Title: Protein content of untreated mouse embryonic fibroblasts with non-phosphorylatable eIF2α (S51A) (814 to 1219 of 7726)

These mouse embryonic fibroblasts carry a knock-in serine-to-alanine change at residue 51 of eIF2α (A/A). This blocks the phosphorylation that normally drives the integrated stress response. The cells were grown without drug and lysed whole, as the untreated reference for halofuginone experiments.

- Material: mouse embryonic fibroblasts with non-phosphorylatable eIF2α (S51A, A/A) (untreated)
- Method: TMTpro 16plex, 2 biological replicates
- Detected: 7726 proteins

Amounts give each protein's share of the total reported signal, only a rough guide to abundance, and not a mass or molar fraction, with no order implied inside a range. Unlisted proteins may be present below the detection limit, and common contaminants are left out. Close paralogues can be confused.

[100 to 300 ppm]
Aacs (Acetoacetyl-CoA synthetase) [Q9D2R0]; Acaa1a/Acaa1b (3-ketoacyl-CoA thiolase A, peroxisomal) [Q921H8]; Aco1 (Cytoplasmic aconitate hydratase) [P28271]; Acot9/Acot10 (Acyl-coenzyme A thioesterase 9, mitochondrial) [Q9R0X4]; Acsl4 (Long-chain-fatty-acid--CoA ligase 4) [Q9QUJ7]; Actr1b (Beta-centractin) [Q8R5C5]; Actr2 (Actin-related protein 2) [P61161]; Adar (Double-stranded RNA-specific adenosine deaminase) [Q99MU3]; Afdn (Afadin) [Q9QZQ1]; Agps (Alkyldihydroxyacetonephosphate synthase, peroxisomal) [Q8C0I1]; Ahctf1 (Protein ELYS) [Q8CJF7]; Aldh9a1 (4-trimethylaminobutyraldehyde dehydrogenase) [Q9JLJ2]; Alyref (THO complex subunit 4) [O08583]; Anapc1 (Anaphase-promoting complex subunit 1) [P53995]; Ankfy1 (Rabankyrin-5) [Q810B6]; Anp32a (Acidic leucine-rich nuclear phosphoprotein 32 family member A) [O35381]; Anp32e (Acidic leucine-rich nuclear phosphoprotein 32 family member E) [P97822]; Anxa11 (Annexin A11) [P97384]; Ap1b1 (AP-1 complex subunit beta-1) [O35643]; Ap2a1 (AP-2 complex subunit alpha-1) [P17426]; Aqr (RNA helicase aquarius) [Q8CFQ3]; Arid1a (AT-rich interactive domain-containing protein 1A) [A2BH40]; Arpc3 (Actin-related protein 2/3 complex subunit 3) [Q9JM76]; Ascc3 (Activating signal cointegrator 1 complex subunit 3) [E9PZJ8]; Atad2 (ATPase family AAA domain-containing protein 2) [Q8CDM1]; Atad3a (ATPase family AAA domain-containing protein 3A) [Q925I1]; Atl3 (Atlastin-3) [Q91YH5]; Atp13a1 (Endoplasmic reticulum transmembrane helix translocase) [Q9EPE9].
Atp5c1 (ATP synthase subunit gamma) [A2AKU9]; Atp5pb (ATP synthase peripheral stalk subunit b, mitochondrial) [Q9CQQ7]; Atp5po (ATP synthase peripheral stalk subunit OSCP, mitochondrial) [Q9DB20]; Atp6v1c1 (V-type proton ATPase subunit C 1) [Q9Z1G3]; Atrx (Transcriptional regulator ATRX) [Q61687]; Bag3 (BAG family molecular chaperone regulator 3) [Q9JLV1]; Baiap2 (BAR/IMD domain-containing adapter protein 2) [Q8BKX1]; Bcat1 (Branched-chain-amino-acid aminotransferase, cytosolic) [P24288]; Bicd2 (Protein bicaudal D homolog 2) [Q921C5]; Bin1 (Myc box-dependent-interacting protein 1) [O08539]; Blmh (Bleomycin hydrolase) [Q8R016]; Bod1l (Biorientation of chromosomes in cell division protein 1-like 1) [E9Q6J5]; Bub3 (Mitotic checkpoint protein BUB3) [Q9WVA3]; Bzw2 (eIF5-mimic protein 1) [Q91VK1]; C1qbp (Complement component 1 Q subcomponent-binding protein, mitochondrial) [O35658]; Cand2 (Cullin-associated NEDD8-dissociated protein 2) [Q6ZQ73]; Capg (Macrophage-capping protein) [P24452]; Capza1 (F-actin-capping protein subunit alpha-1) [P47753]; Cast (Calpastatin) [P51125]; Cat (Catalase) [Q3TVZ1]; Ccdc47 (PAT complex subunit CCDC47) [Q9D024]; Ccdc88a (Girdin) [Q5SNZ0]; Cd109 (CD109 antigen) [Q8R422]; Cdc73 (Parafibromin) [Q8JZM7]; Cdk11b (Cyclin-dependent kinase 11B) [P24788]; Cebpz (CCAAT/enhancer-binding protein zeta) [A0A0R4J046]; Cenpf (Centromere protein F) [E9Q3P4]; Cep55 (Centrosomal protein of 55 kDa) [Q8BT07].
Cfl2 (Cofilin-2) [P45591]; Cgnl1 (Cingulin-like protein 1) [Q6AW69]; Clasp1 (CLIP-associating protein 1) [Q80TV8]; Clint1 (Clathrin interactor 1) [Q5SUH6]; Clpx (ATP-dependent clpX-like chaperone, mitochondrial) [Q9JHS4]; Cmtr1 (Cap-specific mRNA (nucleoside-2'-O-)-methyltransferase 1) [Q9DBC3]; Cndp2 (Cytosolic non-specific dipeptidase) [Q9D1A2]; Col5a2 (Collagen alpha-2(V) chain) [Q3U962]; Cops2 (COP9 signalosome complex subunit 2) [P61202]; Cops3 (COP9 signalosome complex subunit 3) [O88543]; Cops6 (COP9 signalosome complex subunit 6) [O88545]; Cpsf2 (Cleavage and polyadenylation specificity factor subunit 2) [O35218]; Crk (Adapter molecule crk) [Q64010]; Crnkl1 (Crooked neck-like protein 1) [P63154]; Csnk2a1 (Casein kinase II subunit alpha) [Q60737]; Csnk2a2 (Casein kinase II subunit alpha') [O54833]; Cstf3 (Cleavage stimulation factor subunit 3) [Q99LI7]; Ctnnd1 (Catenin delta-1) [P30999]; Ctr9 (RNA polymerase-associated protein CTR9 homolog) [Q62018]; Ctsb (Cathepsin B) [P10605]; Ctsd (Cathepsin D) [P18242]; Ctsl (Procathepsin L) [P06797]; Cul2 (Cullin-2) [Q9D4H8]; Cul3 (Cullin-3) [Q9JLV5]; Cul5 (Cullin-5) [G3X914]; Cul7 (Cullin-7) [Q8VE73]; Cyp51a1 (Lanosterol 14-alpha demethylase) [Q8K0C4]; Dctn2 (Dynactin subunit 2) [Q99KJ8].
Ddah1 (N(G),N(G)-dimethylarginine dimethylaminohydrolase 1) [Q9CWS0]; Ddx24 (ATP-dependent RNA helicase DDX24) [Q9ESV0]; Ddx6 (Probable ATP-dependent RNA helicase DDX6) [P54823]; Dhfr (Dihydrofolate reductase) [P00375]; Dhx29 (ATP-dependent RNA helicase DHX29) [Q6PGC1]; Dhx30 (ATP-dependent RNA helicase DHX30) [Q99PU8]; Dhx36 (ATP-dependent DNA/RNA helicase DHX36) [Q8VHK9]; Dido1 (Death-inducer obliterator 1) [Q8C9B9]; Dkc1 (H/ACA ribonucleoprotein complex subunit DKC1) [Q9ESX5]; Dld (Dihydrolipoyl dehydrogenase, mitochondrial) [O08749]; Dnajb1 (DnaJ homolog subfamily B member 1) [Q9QYJ3]; Dnajb11 (DnaJ homolog subfamily B member 11) [Q99KV1]; Dnajc10 (DnaJ homolog subfamily C member 10) [Q9DC23]; Dnajc2 (DnaJ homolog subfamily C member 2) [P54103]; Dnajc8 (DnaJ homolog subfamily C member 8) [Q6NZB0]; Dnm1l (Dynamin-1-like protein) [Q8K1M6]; Dnttip2 (Deoxynucleotidyltransferase terminal-interacting protein 2) [Q8R2M2]; Dpysl2 (Dihydropyrimidinase-related protein 2) [O08553]; Drg1 (Developmentally-regulated GTP-binding protein 1) [P32233]; Edc4 (Enhancer of mRNA-decapping protein 4) [Q3UJB9]; Ehbp1l1 (EH domain binding protein 1-like 1) [E9QP49]; Ehd4 (EH domain-containing protein 4) [Q9EQP2]; Eif1 (Eukaryotic translation initiation factor 1) [P48024]; Eif1ax (Eukaryotic translation initiation factor 1A, X-chromosomal) [Q8BMJ3]; Eif3g (Eukaryotic translation initiation factor 3 subunit G) [Q9Z1D1]; Eif3h (Eukaryotic translation initiation factor 3 subunit H) [Q91WK2]; Eif4a3 (Eukaryotic initiation factor 4A-III) [Q91VC3]; Eif4h (Eukaryotic translation initiation factor 4H) [Q9WUK2].
Elavl1 (ELAV-like protein 1) [P70372]; Elob (Elongin-B) [P62869]; Erc1 (ELKS/Rab6-interacting/CAST family member 1) [Q99MI1]; Erp29 (Endoplasmic reticulum resident protein 29) [P57759]; Esf1 (ESF1 homolog) [Q3V1V3]; FAM120A (Constitutive coactivator of PPAR-gamma-like protein 1) [Q6A0A9]; Farp1 (FERM, ARHGEF and pleckstrin domain-containing protein 1) [F8VPU2]; Farsb (Phenylalanine--tRNA ligase beta subunit) [Q9WUA2]; Fen1 (Flap endonuclease 1) [P39749]; Fhl2 (Four and a half LIM domains protein 2) [O70433]; Fkbp5 (Peptidyl-prolyl cis-trans isomerase FKBP5) [Q64378]; Fkbp9 (Peptidyl-prolyl cis-trans isomerase FKBP9) [Q9Z247]; Fndc3b (Fibronectin type III domain-containing protein 3B) [Q6NWW9]; Fubp3 (Far upstream element (FUSE) binding protein 3) [A2AJ72]; Gapvd1 (GTPase-activating protein and VPS9 domain-containing protein 1) [Q6PAR5]; Gar1 (H/ACA ribonucleoprotein complex subunit 1) [Q9CY66]; Gcc2 (GRIP and coiled-coil domain-containing protein 2) [Q8CHG3]; Gigyf2 (GRB10-interacting GYF protein 2) [Q6Y7W8]; Glod4 (Glyoxalase domain-containing protein 4) [Q9CPV4]; Gnl2 (Nucleolar GTP-binding protein 2) [Q99LH1]; Golga3 (Golgin subfamily A member 3) [P55937]; Gpx1 (Glutathione peroxidase 1) [P11352]; Grpel1 (GrpE protein homolog 1, mitochondrial) [Q99LP6]; Grwd1 (Glutamate-rich WD repeat-containing protein 1) [Q810D6]; Gsr (Glutathione reductase, mitochondrial) [P47791]; Gss (Glutathione synthetase) [P51855]; Gstm5 (Glutathione S-transferase Mu 5) [P48774]; Gtf3c1 (General transcription factor 3C polypeptide 1) [Q8K284].
H1f3 (H15 domain-containing protein) [Q3U292]; H2-D1/H2-L (H-2 class I histocompatibility antigen, D-B alpha chain) [P01899]; H2-K1 (MHC class I antigen) [W5XHY0]; Hdac1 (Histone deacetylase 1) [O09106]; Heatr3 (HEAT repeat-containing protein 3) [Q8BQM4]; Hells (Lymphocyte-specific helicase) [Q60848]; Helz2 (3'-5' exoribonuclease HELZ2) [E9QAM5]; Hip1 (Huntingtin-interacting protein 1) [Q8VD75]; Hnrnpa0 (Heterogeneous nuclear ribonucleoprotein A0) [Q9CX86]; Hnrnpdl (Heterogeneous nuclear ribonucleoprotein D-like) [D3YTQ3]; Hprt1 (Hypoxanthine-guanine phosphoribosyltransferase) [P00493]; Hspa1b/Hspa1a (Heat shock 70 kDa protein 1B) [P17879]; Hspb1 (Heat shock protein beta-1) [P14602]; Iars2 (Isoleucine--tRNA ligase, mitochondrial) [Q8BIJ6]; Idh1 (Isocitrate dehydrogenase [NADP] cytoplasmic) [O88844]; Idh3b (Isocitrate dehydrogenase) [Q91VA7]; Ifi204 (Interferon-activable protein 204) [P0DOV2]; Inf2 (Inverted formin-2) [Q0GNC1]; Ints1 (Integrator complex subunit 1) [Q6P4S8]; Itpr3 (Inositol 1,4,5-trisphosphate-gated calcium channel ITPR3) [P70227]; Kdm1a (Lysine-specific histone demethylase 1A) [Q6ZQ88]; Kif15 (Kinesin-like protein KIF15) [Q6P9L6]; Kif20b (Kinesin-like protein KIF20B) [Q80WE4]; Kpna3 (Importin subunit alpha-4) [O35344]; Kpna6 (Importin subunit alpha-7) [O35345]; Larp1 (La-related protein 1) [Q6ZQ58]; Larp4 (La-related protein 4) [Q8BWW4]; Larp7 (La-related protein 7) [I3PQW3].
Lasp1 (LIM and SH3 domain protein 1) [Q61792]; Lbr (Delta(14)-sterol reductase LBR) [Q3U9G9]; Ldlr (Low-density lipoprotein receptor) [P35951]; Lima1 (LIM domain and actin-binding protein 1) [Q9ERG0]; Lmnb2 (Lamin-B2) [P21619]; Lnpep (Leucyl-cystinyl aminopeptidase) [Q8C129]; Lrrc47 (Leucine-rich repeat-containing protein 47) [Q505F5]; Luc7l (Putative RNA-binding protein Luc7-like 1) [Q9CYI4]; Luzp1 (Leucine zipper protein 1) [Q8R4U7]; Lyar (Cell growth-regulating nucleolar protein) [Q08288]; Mad1l1 (Mitotic spindle assembly checkpoint protein MAD1) [Q9WTX8]; Map2k1 (Dual specificity mitogen-activated protein kinase kinase 1) [P31938]; Mat2a (S-adenosylmethionine synthase isoform type-2) [Q3THS6]; Mcmbp (Mini-chromosome maintenance complex-binding protein) [Q8R3C0]; Mdh1 (Malate dehydrogenase, cytoplasmic) [P14152]; Metap1 (Methionine aminopeptidase 1) [Q8BP48]; Metap2 (Methionine aminopeptidase 2) [O08663]; Mia3 (Transport and Golgi organization protein 1 homolog) [Q8BI84]; Mif (Macrophage migration inhibitory factor) [P34884]; Mkln1 (Muskelin) [O89050]; Mlkl (Mixed lineage kinase domain-like protein) [Q9D2Y4]; Msh6 (DNA mismatch repair protein Msh6) [P54276]; Mtdh (Protein LYRIC) [Q80WJ7]; Mthfd2 (Bifunctional methylenetetrahydrofolate dehydrogenase/cyclohydrolase, mitochondrial) [P18155]; Mtpn (Myotrophin) [P62774]; Myo18a (Unconventional myosin-XVIIIa) [Q9JMH9]; Myo1b (Unconventional myosin-Ib) [P46735]; Myo1e (Unconventional myosin-Ie) [E9Q634].
Naa25 (N-alpha-acetyltransferase 25, NatB auxiliary subunit) [Q8BWZ3]; Naa50 (N-alpha-acetyltransferase 50) [Q6PGB6]; Nampt (Nicotinamide phosphoribosyltransferase) [Q99KQ4]; Nans (N-acetylneuraminate-9-phosphate synthase) [Q99J77]; Napa (Alpha-soluble NSF attachment protein) [Q9DB05]; Nfkb1 (Nuclear factor NF-kappa-B p105 subunit) [P25799]; Nfkb2 (Nuclear factor NF-kappa-B p100 subunit) [Q9WTK5]; Nherf1 (Na(+)/H(+) exchange regulatory cofactor NHE-RF1) [P70441]; Nifk (MKI67 FHA domain-interacting nucleolar phosphoprotein) [Q91VE6]; Nipbl (Nipped-B-like protein) [Q6KCD5]; Nln (Neurolysin, mitochondrial) [Q91YP2]; Nmd3 (60S ribosomal export protein NMD3) [Q99L48]; Nmt1 (Glycylpeptide N-tetradecanoyltransferase 1) [O70310]; Nol11 (Nucleolar protein 11) [Q8BJW5]; Nolc1 (Nucleolar and coiled-body phosphoprotein 1) [A0A286YDA2]; Nop2 (28S rRNA (cytosine-C(5))-methyltransferase) [Q922K7]; Npc2 (NPC intracellular cholesterol transporter 2) [Q9Z0J0]; Nudcd1 (NudC domain-containing protein 1) [Q6PIP5]; Nudt21 (Cleavage and polyadenylation specificity factor subunit 5) [Q9CQF3]; Nup153 (Nuclear pore complex protein Nup153) [E9Q3G8]; Nup188 (Nucleoporin NUP188) [Q6ZQH8]; Nxf1 (Nuclear RNA export factor 1) [Q99JX7]; Obsl1 (Obscurin-like protein 1) [D3YYU8]; Opa1 (Dynamin-like GTPase OPA1, mitochondrial) [P58281]; Otub1 (Ubiquitin thioesterase OTUB1) [Q7TQI3]; P4ha2 (Prolyl 4-hydroxylase subunit alpha-2) [Q60716]; Papss1 (Bifunctional 3'-phosphoadenosine 5'-phosphosulfate synthase 1) [Q60967]; Park7 (Parkinson disease protein 7 homolog) [Q99LX0].
Pcnt (Pericentrin) [P48725]; Pdha1 (Pyruvate dehydrogenase E1 component subunit alpha, somatic form, mitochondrial) [P35486]; Pdhb (Pyruvate dehydrogenase E1 component subunit beta, mitochondrial) [Q9D051]; Pdlim1 (PDZ and LIM domain protein 1) [O70400]; Pebp1 (Phosphatidylethanolamine-binding protein 1) [P70296]; Pes1 (Pescadillo homolog) [Q9EQ61]; Pfkm (ATP-dependent 6-phosphofructokinase, muscle type) [P47857]; Pfkp (ATP-dependent 6-phosphofructokinase, platelet type) [Q9WUA3]; Phb2 (Prohibitin-2) [O35129]; Phldb2 (Pleckstrin homology-like domain family B member 2) [Q8K1N2]; Picalm (Phosphatidylinositol-binding clathrin assembly protein) [Q7M6Y3]; Pin1 (Peptidyl-prolyl cis-trans isomerase NIMA-interacting 1) [Q9QUR7]; Pitpna (Phosphatidylinositol transfer protein alpha isoform) [P53810]; Pitpnb (Phosphatidylinositol transfer protein beta isoform) [Q8JZZ5]; Pkn2 (Serine/threonine-protein kinase N2) [Q8BWW9]; Plcb3 (1-phosphatidylinositol 4,5-bisphosphate phosphodiesterase beta-3) [P51432]; Plod1 (Procollagen-lysine,2-oxoglutarate 5-dioxygenase 1) [Q9R0E2]; Plod3 (Multifunctional procollagen lysine hydroxylase and glycosyltransferase LH3) [Q9R0E1]; Pnn (Pinin) [O35691]; Pnp (Purine nucleoside phosphorylase) [P23492]; Pnpt1 (Polyribonucleotide nucleotidyltransferase 1, mitochondrial) [Q8K1R3]; Pola1 (DNA polymerase alpha catalytic subunit) [P33609]; Ppp1r12a (Protein phosphatase 1 regulatory subunit 12A) [Q9DBR7]; Ppp2r5d (Serine/threonine-protein phosphatase 2A 56 kDa regulatory subunit) [Q99PC9]; Ppp4r3a (Serine/threonine-protein phosphatase 4 regulatory subunit 3A) [Q6P2K6]; Ppp5c (Serine/threonine-protein phosphatase 5) [Q60676]; Ppp6r3 (Serine/threonine-protein phosphatase 6 regulatory subunit 3) [Q922D4]; Ppwd1 (Peptidylprolyl isomerase domain and WD repeat-containing protein 1) [Q8CEC6].
Prc1 (Protein regulator of cytokinesis 1) [G3UWQ7]; Prdx4 (Peroxiredoxin-4) [O08807]; Prkar1a (cAMP-dependent protein kinase type I-alpha regulatory subunit) [Q9DBC7]; Prkar2b (cAMP-dependent protein kinase type II-beta regulatory subunit) [P31324]; Prkcsh (Glucosidase 2 subunit beta) [O08795]; Prmt5 (Protein arginine N-methyltransferase 5) [Q8CIG8]; Prpf4 (U4/U6 small nuclear ribonucleoprotein Prp4) [Q9DAW6]; Prps1 (Ribose-phosphate pyrophosphokinase 1) [Q9D7G0]; Psma2 (Proteasome subunit alpha type-2) [P49722]; Psma3 (Proteasome subunit alpha type-3) [O70435]; Psma6 (Proteasome subunit alpha type-6) [Q9QUM9]; Psmb2 (Proteasome subunit beta type-2) [Q9R1P3]; Psmb3 (Proteasome subunit beta type-3) [Q9R1P1]; Psmd4 (26S proteasome non-ATPase regulatory subunit 4) [Q3ULG4]; Psmd7 (26S proteasome non-ATPase regulatory subunit 7) [P26516]; Psmd8 (26S proteasome non-ATPase regulatory subunit 8) [Q9CX56]; Psme2 (Proteasome activator complex subunit 2) [P97372]; Pspc1 (Paraspeckle component 1) [Q8R326]; Ptgis (Prostacyclin synthase) [O35074]; Pus7 (Pseudouridylate synthase 7 homolog) [Q91VU7]; Pycr2 (Pyrroline-5-carboxylate reductase 2) [Q922Q4]; Rab14 (Ras-related protein Rab-14) [Q91V41]; Rab1b (Ras-related protein Rab-1B) [Q9D1G1]; Rab2a (Ras-related protein Rab-2A) [P53994]; Rab3gap1 (Rab3 GTPase-activating protein catalytic subunit) [Q80UJ7]; Rabgap1 (Rab GTPase-activating protein 1) [A2AWA9]; Rac1/Rac3 (Ras-related C3 botulinum toxin substrate 1) [P63001]; Racgap1 (Rac GTPase-activating protein 1) [Q9WVM1].
Rad21 (Double-strand-break repair protein rad21 homolog) [Q61550]; Rad23b (UV excision repair protein RAD23 homolog B) [P54728]; Rae1 (mRNA export factor) [Q8C570]; Rap1a (Ras-related protein Rap-1A) [P62835]; Rasa3 (Ras GTPase-activating protein 3) [Q60790]; Rbbp7 (Histone-binding protein RBBP7) [Q60973]; Rbm14 (RNA-binding protein 14) [Q8C2Q3]; Rbm17 (Splicing factor 45) [Q8JZX4]; Rbm26 (RNA-binding protein 26) [E9PYZ7]; Rbm27 (RNA-binding protein 27) [Q5SFM8]; Rcc1 (Regulator of chromosome condensation) [Q8VE37]; Rcn1 (Reticulocalbin-1) [Q05186]; Rcn2 (Reticulocalbin-2) [Q8BP92]; Rfc1 (Replication factor C subunit 1) [P35601]; Rfc2 (Replication factor C subunit 2) [Q9WUK4]; Rhoa (Transforming protein RhoA) [Q9QUI0]; Rigi (Antiviral innate immune response receptor RIG-I) [Q6Q899]; Rnf20 (E3 ubiquitin-protein ligase BRE1A) [Q5DTM8]; Rnf40 (E3 ubiquitin-protein ligase BRE1B) [Q3U319]; Rock1 (Rho-associated protein kinase 1) [P70335]; Rpap3 (RNA polymerase II-associated protein 3) [Q9D706]; Rpl12 (Large ribosomal subunit protein uL11) [P35979]; Rpl24 (Large ribosomal subunit protein eL24) [Q8BP67]; Rpl34 (Large ribosomal subunit protein eL34) [Q9D1R9]; Rpl35 (Large ribosomal subunit protein uL29) [Q6ZWV7]; Rpl37a (Large ribosomal subunit protein eL43) [P61514]; Rps14 (Small ribosomal subunit protein uS11) [P62264]; Rps6ka3 (Ribosomal protein S6 kinase alpha-3) [P18654].
S100a4 (Protein S100-A4) [P07091]; S100a6 (Protein S100-A6) [P14069]; Sarnp (SAP domain-containing ribonucleoprotein) [Q9D1J3]; Sbno1 (Protein strawberry notch homolog 1) [Q689Z5]; Scp2 (Sterol carrier protein 2) [P32020]; Sec23ip (SEC23-interacting protein) [Q6NZC7]; Sec24b (SEC24 homolog B, COPII coat complex component) [Q80ZX0]; Sec24c (Sec24 related gene family, member C (S. cerevisiae)) [Q8CGF4]; Sec24d (SEC24 homolog D, COPII coat complex component) [Q6NXL1]; Sec61a1 (Protein transport protein Sec61 subunit alpha isoform 1) [P61620]; Septin9 (Septin-9) [Q80UG5]; Sf1 (Splicing factor 1) [Q64213]; Sgpl1 (Sphingosine-1-phosphate lyase 1) [Q8R0X7]; Sh3bgrl (Adapter Sh3bgrl) [Q9JJU8]; Sh3kbp1 (SH3 domain-containing kinase-binding protein 1) [Q8R550]; Shmt1 (Serine hydroxymethyltransferase, cytosolic) [P50431]; Skic3 (Superkiller complex protein 3) [F8VPK0]; Smtn (Smoothelin) [Q921U8]; Smu1 (WD40 repeat-containing protein SMU1) [Q3UKJ7]; Snrnp70 (U1 small nuclear ribonucleoprotein 70 kDa) [Q62376]; Snrpa1 (U2 small nuclear ribonucleoprotein A') [P57784]; Snrpb/Snrpn (Small nuclear ribonucleoprotein-associated protein B) [P27048]; Snx1 (Sorting nexin-1) [Q9WV80]; Snx5 (Sorting nexin-5) [Q9D8U8]; Snx6 (Sorting nexin-6) [Q6P8X1]; Specc1 (Sperm antigen with calponin homology and coiled-coil domains 1) [A0A0J9YUR2]; Srm (Spermidine synthase) [Q64674]; Srpk1 (SRSF protein kinase 1) [O70551].
Srpra (Signal recognition particle receptor subunit alpha) [Q9DBG7]; Srprb (Signal recognition particle receptor subunit beta) [P47758]; Srsf3 (Serine/arginine-rich splicing factor 3) [P84104]; Srsf5 (Serine/arginine-rich splicing factor 5) [O35326]; Srsf6 (Serine/arginine-rich splicing factor 6) [Q3TWW8]; Srsf7 (Serine/arginine-rich splicing factor 7) [Q8BL97]; Stat3 (Signal transducer and activator of transcription 3) [P42227]; Stk24 (Serine/threonine-protein kinase 24) [Q99KH8]; Stoml2 (Stomatin-like protein 2, mitochondrial) [Q99JB2]; Stt3a (Dolichyl-diphosphooligosaccharide--protein glycosyltransferase subunit STT3A) [P46978]; Sucla2 (Succinate--CoA ligase [ADP-forming] subunit beta, mitochondrial) [Q9Z2I9]; Suclg2 (Succinate--CoA ligase [GDP-forming] subunit beta, mitochondrial) [Q9Z2I8]; Sun2 (SUN domain-containing protein 2) [Q8BJS4]; Tbca (Tubulin-specific chaperone A) [P48428]; Tbcd (Tubulin-specific chaperone D) [Q8BYA0]; Tbl3 (Transducin beta-like protein 3) [Q8C4J7]; Tcof1 (Treacle protein) [O08784]; Tecr (Very-long-chain enoyl-CoA reductase) [Q9CY27]; Thada (tRNA (32-2'-O)-methyltransferase regulator THADA) [A8C756]; Thoc1 (THO complex subunit 1) [Q8R3N6]; Thoc2 (THO complex subunit 2) [B1AZI6]; Thrap3 (Thyroid hormone receptor-associated protein 3) [Q569Z6]; Tm9sf3 (Transmembrane 9 superfamily member 3) [Q9ET30]; Tomm34 (Mitochondrial import receptor subunit TOM34) [Q9CYG7]; Topbp1 (DNA topoisomerase 2-binding protein 1) [Q6ZQF0]; Tra2b (Transformer-2 protein homolog beta) [P62996]; Trio (Triple functional domain protein) [Q0KL02]; Trip11 (Thyroid hormone receptor interactor 11) [E9Q512].
Tsg101 (Tumor susceptibility gene 101 protein) [Q61187]; Tsr1 (Pre-rRNA-processing protein TSR1 homolog) [Q5SWD9]; Tuba1a/Tuba3a (Tubulin alpha-1A chain) [P68369]; Uaca (Uveal autoantigen with coiled-coil domains and ankyrin repeats) [Q8CGB3]; Uba3 (NEDD8-activating enzyme E1 catalytic subunit) [Q8C878]; Ubap2 (Ubiquitin-associated protein 2) [Q91VX2]; Ube2i (SUMO-conjugating enzyme UBC9) [P63280]; Ube2l3 (Ubiquitin-conjugating enzyme E2 L3) [P68037]; Ube2m (NEDD8-conjugating enzyme Ubc12) [P61082]; Ube2n (Ubiquitin-conjugating enzyme E2 N) [P61089]; Ube2o ((E3-independent) E2 ubiquitin-conjugating enzyme UBE2O) [Q6ZPJ3]; Ube2v2 (Ubiquitin-conjugating enzyme E2 variant 2) [Q9D2M8]; Ube4b (Ubiquitin conjugation factor E4 B) [Q9ES00]; Ubqln1 (Ubiquilin-1) [Q8R317]; Ugp2 (UTP--glucose-1-phosphate uridylyltransferase) [Q91ZJ5]; Uhrf1 (E3 ubiquitin-protein ligase UHRF1) [Q8VDF2]; Uqcrc1 (Cytochrome b-c1 complex subunit 1, mitochondrial) [Q9CZ13]; Uqcrc2 (Cytochrome b-c1 complex subunit 2, mitochondrial) [Q9DB77]; Uqcrfs1 (Cytochrome b-c1 complex subunit Rieske, mitochondrial) [Q9CR68]; Urb1 (Nucleolar pre-ribosomal-associated protein 1) [Q571H0]; Usp10 (Ubiquitin carboxyl-terminal hydrolase 10) [P52479]; Usp24 (Ubiquitin carboxyl-terminal hydrolase 24) [B1AY13]; Utp18 (U3 small nucleolar RNA-associated protein 18 homolog) [Q5SSI6]; Vdac3 (Non-selective voltage-gated ion channel VDAC3) [Q60931]; Vps4b (Vacuolar protein sorting-associated protein 4B) [P46467]; Wapl (Wings apart-like protein homolog) [Q65Z40]; Wbp11 (WW domain-binding protein 11) [Q923D5]; Wdhd1 (WD repeat and HMG-box DNA-binding protein 1) [P59328].
Wdr3 (WD repeat-containing protein 3) [Q8BHB4]; Wdr36 (WD repeat domain 36) [Q3TA68]; Wdr43 (WD repeat-containing protein 43) [Q6ZQL4]; Wdr75 (WD repeat-containing protein 75) [Q3U821]; Xpo7 (Exportin-7) [Q9EPK7]; Xrcc5 (X-ray repair cross-complementing protein 5) [P27641]; Xrcc6 (X-ray repair cross-complementing protein 6) [P23475]; Ylpm1 (YLP motif-containing protein 1) [Q9R0I7]; Ywhab (14-3-3 protein beta/alpha) [Q9CQV8]; Zc3h11a (Zinc finger CCCH domain-containing protein 11A) [Q6NZF1]; Zc3h15 (Zinc finger CCCH domain-containing protein 15) [Q3TIV5]; Zfr (Zinc finger RNA-binding protein) [O88532]; Znf638 (Zinc finger protein 638) [Q61464]; Zyx (Zyxin) [Q62523].